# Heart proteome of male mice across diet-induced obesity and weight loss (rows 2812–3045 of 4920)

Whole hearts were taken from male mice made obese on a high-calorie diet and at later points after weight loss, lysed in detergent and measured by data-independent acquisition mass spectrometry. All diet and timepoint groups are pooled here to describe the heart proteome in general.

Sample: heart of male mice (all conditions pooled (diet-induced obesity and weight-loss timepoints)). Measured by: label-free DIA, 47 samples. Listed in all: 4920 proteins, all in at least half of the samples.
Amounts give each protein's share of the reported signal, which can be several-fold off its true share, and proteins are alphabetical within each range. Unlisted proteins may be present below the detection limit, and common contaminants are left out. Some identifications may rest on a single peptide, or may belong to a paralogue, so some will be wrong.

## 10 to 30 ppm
- Apoptotic chromatin condensation inducer in the nucleus (Acin1)
- Arf-GAP domain and FG repeat-containing protein 1 (Agfg1)
- Alpha-protein kinase 3 (Alpk3)
- Mineralization regulator ANKH (Ankh)
- Atlastin-2 (Atl2)
- V-type proton ATPase subunit G 1 (Atp6v1g1)
- Caspase-4 (Casp4)
- Dipeptidyl peptidase 1 (Ctsc)
- UPF0462 protein C4orf33 homolog (D3Ertd751e)
- Elastin (Eln)
- Nuclease EXOG, mitochondrial (Exog)
- F-box only protein 22 (Fbxo22)
- FUN14 domain-containing protein 1 (Fundc1)
- Lysosomal acid glucosylceramidase (Gba1)
- Geranylgeranyl pyrophosphate synthase (Ggps1)
- Growth factor receptor-bound protein 14 (Grb14)
- Very-long-chain (3R)-3-hydroxyacyl-CoA dehydratase 1 (Hacd1)
- Beta-hexosaminidase subunit alpha (Hexa)
- Neuron-specific calcium-binding protein hippocalcin (Hpca)
- HCLS1-binding protein 3 (Hs1bp3)
- Kinesin light chain 2 (Klc2)
- Leucine-rich repeat-containing protein 20 (Lrrc20)
- Microtubule-actin cross-linking factor 1, isoforms 1/2/3/4 (Macf1)
- Mitoguardin 2 (Miga2)
- Mannose-P-dolichol utilization defect 1 protein (Mpdu1)
- Small ribosomal subunit protein mS40 (Mrps18b)
- Small ribosomal subunit protein uS7m (Mrps7)
- Mitochondrial ubiquitin ligase activator of NFKB 1 (Mul1)
- Nucleolar protein 58 (Nop58)
- Cytosolic Fe-S cluster assembly factor NUBP1 (Nubp1)
- Oxysterol-binding protein-related protein 10 (Osbpl10)
- Phosducin-like protein 3 (Pdcl3)
- Peflin (Pef1)
- Peroxisomal membrane protein PEX14 (Pex14)
- Peptidyl-prolyl cis-trans isomerase NIMA-interacting 4 (Pin4)
- Phospholipid scramblase 3 (Plscr3)
- Peroxiredoxin-4 (Prdx4)
- 5'-AMP-activated protein kinase catalytic subunit alpha-1 (Prkaa1)
- Proteasome assembly chaperone 2 (Psmg2)
- Putative protein PTGES3L (Ptges3l)
- Rab-interacting lysosomal protein (Rilp)
- Ribonuclease T2-A (Rnaset2a/Rnaset2b)
- Protein S100-A4 (S100a4)
- Syntenin-1 (Sdcbp)
- Protein transport protein Sec61 subunit alpha isoform 2 (Sec61a2)
- Histone-lysine N-methyltransferase SETD7 (Setd7)
- Splicing factor 3A subunit 3 (Sf3a3)
- Protein-lysine N-trimethyltransferase SMYD5 (Smyd5)
- Sorting nexin-6 (Snx6)
- Sequestosome-1 (Sqstm1)
- Thiamine-triphosphatase (Thtpa)
- Fructose-2,6-bisphosphatase TIGAR (Tigar)
- Transmembrane protein 26 (Tmem26)
- Tumor protein D53 (Tpd52l1)
- Ubiquitin-like modifier-activating enzyme 5 (Uba5)
- Vacuolar protein sorting-associated protein 45 (Vps45)
- WD repeat-containing protein 82 (Wdr82)
- Protein YIF1A (Yif1a)
- BUB3-interacting and GLEBS motif-containing protein ZNF207 (Znf207)

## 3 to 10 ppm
- ATP-binding cassette sub-family F member 3 (Abcf3)
- Golgi resident protein GCP60 (Acbd3)
- Acetyl-coenzyme A synthetase, cytoplasmic (Acss2)
- Actin-related protein 3B (Actr3b)
- ADP-dependent glucokinase (Adpgk)
- ADP-ribosylhydrolase ARH3 (Adprs)
- AH receptor-interacting protein (Aip)
- Dolichyl-phosphate beta-glucosyltransferase (Alg5)
- Ankyrin repeat domain-containing protein 54 (Ankrd54)
- AP-3 complex subunit mu-1 (Ap3m1)
- Apoptosis inhibitor 5 (Api5)
- Aquaporin-7 (Aqp7)
- ADP-ribosylation factor 6 (Arf6)
- Rho GTPase-activating protein 17 (Arhgap17)
- Rho GTPase-activating protein 44 (Arhgap44)
- E3 ubiquitin-protein ligase ARIH1 (Arih1)
- GPI-linked NAD(P)(+)--arginine ADP-ribosyltransferase 1 (Art1)
- Phospholipid-transporting ATPase IA (Atp8a1)
- Zinc-alpha-2-glycoprotein (Azgp1)
- BAG family molecular chaperone regulator 1 (Bag1)
- Protein bicaudal D homolog 2 (Bicd2)
- BCL2/adenovirus E1B 19 kDa protein-interacting protein 2 (Bnip2)
- BLOC-1-related complex subunit 5 (Borcs5)
- Complement component C8 gamma chain (C8g)
- Carbonyl reductase [NADPH] 3 (Cbr3)
- Cell division cycle and apoptosis regulator protein 1 (Ccar1)
- Coiled-coil domain-containing protein 25 (Ccdc25)
- Copper chaperone for superoxide dismutase (Ccs)
- CD99 antigen-like protein 2 (Cd99l2)
- Cdc42 effector protein 1 (Cdc42ep1)
- CCR4-NOT transcription complex subunit 1 (Cnot1)
- CCR4-NOT transcription complex subunit 10 (Cnot10)
- Coatomer subunit gamma-1 (Copg1)
- Coatomer subunit zeta-1 (Copz1)
- Cytochrome c oxidase assembly protein COX11, mitochondrial (Cox11)
- Lambda-crystallin homolog (Cryl1)
- Pro-cathepsin H (Ctsh)
- Leydig cell tumor 10 kDa protein homolog (D8Ertd738e)
- Dynactin subunit 5 (Dctn5)
- ATP-dependent RNA helicase DDX3Y (Ddx3y)
- DnaJ homolog subfamily C member 5 (Dnajc5)
- Dolichol-phosphate mannosyltransferase subunit 1 (Dpm1)
- Enhancer of mRNA-decapping protein 4 (Edc4)
- Eukaryotic translation elongation factor 1 epsilon-1 (Eef1e1)
- ER membrane protein complex subunit 8 (Emc8)
- Alpha-endosulfine (Ensa)
- Transcription and mRNA export factor ENY2 (Eny2)
- Epsin-1 (Epn1)
- Protein FAM114A2 (Fam114a2)
- Protein FAM98B (Fam98b)
- IgG receptor FcRn large subunit p51 (Fcgrt)
- Fermitin family homolog 3 (Fermt3)
- Protein farnesyltransferase/geranylgeranyltransferase type-1 subunit alpha (Fnta)
- Glucose-6-phosphate 1-dehydrogenase X (G6pdx)
- Guanylate-binding protein 2 (Gbp2)
- Guanine nucleotide-binding protein G(I)/G(S)/G(T) subunit beta-1 (Gnb1)
- Guanine nucleotide-binding protein-like 1 (Gnl1)
- Histidine--tRNA ligase, mitochondrial (Hars2)
- Host cell factor 1 (Hcfc1)
- Hepatoma-derived growth factor-related protein 3 (Hdgfl3)
- Porphobilinogen deaminase (Hmbs)
- Histamine N-methyltransferase (Hnmt)
- Heat shock factor-binding protein 1 (Hsbp1)
- Interferon-inducible GTPase 1 (Iigp1)
- Interleukin-1 receptor accessory protein (Il1rap)
- Inosine-5'-monophosphate dehydrogenase 2 (Impdh2)
- Inositol polyphosphate 1-phosphatase (Inpp1)
- Inter-alpha-trypsin inhibitor heavy chain H3 (Itih3)
- Kelch-like protein 31 (Klhl31)
- Importin subunit alpha-3 (Kpna4)
- KxDL motif-containing protein 1 (Kxd1)
- Ragulator complex protein LAMTOR2 (Lamtor2)
- LEM domain-containing protein 2 (Lemd2)
- LIM and senescent cell antigen-like-containing domain protein 2 (Lims2)
- Lipase maturation factor 1 (Lmf1)
- Leiomodin-3 (Lmod3)
- Acyl-CoA:lysophosphatidylglycerol acyltransferase 1 (Lpgat1)
- Protein LSM12 (Lsm12)
- Protein mago nashi homolog (Magoh)
- Alpha-mannosidase 2C1 (Man2c1)
- Dual specificity mitogen-activated protein kinase kinase 6 (Map2k6)
- Calcium uniporter protein, mitochondrial (Mcu)
- Mediator of RNA polymerase II transcription subunit 23 (Med23)
- Mitochondrial dynamics protein MID49 (Mief2)
- Myeloid leukemia factor 1 (Mlf1)
- Translation initiation factor IF-3, mitochondrial (Mtif3)
- Poly(A) RNA polymerase, mitochondrial (Mtpap)
- Microtubule-associated tumor suppressor candidate 2 homolog (Mtus2)
- Myb-binding protein 1A (Mybbp1a)
- Myc target protein 1 (Myct1)
- Myeloid-derived growth factor (Mydgf)
- SH2/SH3 adapter protein Nck1 (Nck1)
- Nuclear factor 1 B-type (Nfib)
- Nuclear factor 1 X-type (Nfix)
- Protein Niban 2 (Niban2)
- NPC intracellular cholesterol transporter 1 (Npc1)
- 7-methylguanosine phosphate-specific 5'-nucleotidase (Nt5c3b)
- U8 snoRNA-decapping enzyme (Nudt16)
- OCIA domain-containing protein 2 (Ociad2)
- Protein O-GlcNAcase (Oga)
- Alpha-1-acid glycoprotein 2 (Orm2)
- Oxysterol-binding protein-related protein 9 (Osbpl9)
- Oxidoreductase-like domain-containing protein 1 (Oxld1)
- Ig kappa chain V-V region L6 (P01638)
- Polyadenylate-binding protein 2 (Pabpn1)
- Proliferating cell nuclear antigen (Pcna)
- Pyroglutamyl-peptidase 1 (Pgpep1)
- Type 2 phosphatidylinositol 4,5-bisphosphate 4-phosphatase (Pip4p2)
- DNA polymerase subunit gamma-1 (Polg)
- DNA-directed RNA polymerase II subunit RPB2 (Polr2b)
- Major prion protein (Prnp)
- Peripherin (Prph)
- Phosphoribosyl pyrophosphate synthase-associated protein 1 (Prpsap1)
- Protein PRRC1 (Prrc1)
- Protein prune homolog 2 (Prune2)
- Paxillin (Pxn)
- Pyrroline-5-carboxylate reductase 3 (Pycr3)
- Rab-3A-interacting protein (Rab3ip)
- RNA-binding protein 25 (Rbm25)
- RNA binding motif protein, X-linked-like-1 (Rbmxl1)
- Retinoid-binding protein 7 (Rbp7)
- Protein S100-A16 (S100a16)
- SUMO-activating enzyme subunit 1 (Sae1)
- Sec1 family domain-containing protein 1 (Scfd1)
- Sodium channel protein type 5 subunit alpha (Scn5a)
- Protein transport protein Sec24A (Sec24a)
- Splicing factor 1 (Sf1)
- Vesicle transport protein SFT2B (Sft2d2)
- Superkiller complex protein 8 (Skic8)
- SLAIN motif-containing protein 2 (Slain2)
- Mitochondrial ornithine transporter 1 (Slc25a15)
- Solute carrier family 25 member 16 (Slc25a16)
- Mitochondrial adenyl nucleotide antiporter SLC25A24 (Slc25a24)
- Schlafen family member 5 (Slfn5)
- Sphingomyelin phosphodiesterase (Smpd1)
- Cyclic GMP-AMP phosphodiesterase SMPDL3A (Smpdl3a)
- Vacuolar-sorting protein SNF8 (Snf8)
- U5 small nuclear ribonucleoprotein 200 kDa helicase (Snrnp200)
- Sorting nexin-17 (Snx17)
- Spartin (Spart)
- Signal recognition particle subunit SRP54 (Srp54)
- Serrate RNA effector molecule homolog (Srrt)
- Syntaxin-binding protein 1 (Stxbp1)
- Small ubiquitin-related modifier 1 (Sumo1)
- Deoxyribonuclease TATDN1 (Tatdn1)
- TD and POZ domain-containing protein 4 (Tdpoz4)
- Thimet oligopeptidase (Thop1)
- Transmembrane 9 superfamily member 3 (Tm9sf3)
- Transmembrane 9 superfamily member 4 (Tm9sf4)
- Transmembrane emp24 domain-containing protein 2 (Tmed2)
- Transmembrane protein 161A (Tmem161a)
- Transmembrane protein 230 (Tmem230)
- Transmembrane protein 33 (Tmem33)
- Trimeric intracellular cation channel type B (Tmem38b)
- Mechanosensitive cation channel TMEM63B (Tmem63b)
- Poly [ADP-ribose] polymerase tankyrase-2 (Tnks2)
- Transportin-3 (Tnpo3)
- Mitochondrial import receptor subunit TOM34 (Tomm34)
- Trafficking protein particle complex subunit 1 (Trappc1)
- Trafficking protein particle complex subunit 2-like protein (Trappc2l)
- Triple functional domain protein (Trio)
- Tubulin beta-1 chain (Tubb1)
- Splicing factor U2AF 35 kDa subunit (U2af1)
- Uveal autoantigen with coiled-coil domains and ankyrin repeats (Uaca)
- Ubiquitin-associated domain-containing protein 1 (Ubac1)
- Ubiquitin carboxyl-terminal hydrolase 47 (Usp47)
- Ubiquitin carboxyl-terminal hydrolase 8 (Usp8)
- Prefoldin subunit 3 (Vbp1)
- Vacuolar protein sorting-associated protein 16 homolog (Vps16)
- Vesicle transport through interaction with t-SNAREs homolog 1B (Vti1b)
- Actin-binding protein WASF2 (Wasf2)
- WD repeat and FYVE domain-containing protein 1 (Wdfy1)
- WD repeat-containing protein 41 (Wdr41)
- Xaa-Pro aminopeptidase 3 (Xpnpep3)
- Protein YIF1B (Yif1b)